== Bos taurus Exocyst complex component 5 (EXOC5) ==

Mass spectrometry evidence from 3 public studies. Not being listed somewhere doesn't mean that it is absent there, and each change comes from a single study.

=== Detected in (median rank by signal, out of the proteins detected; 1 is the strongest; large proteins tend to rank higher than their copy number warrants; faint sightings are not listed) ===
  myoblasts: #1700 of 4800 (1 study)
  kidney: #2100 of 5200 (1 study)
  arcuate nucleus: #2600 of 4300 (1 study)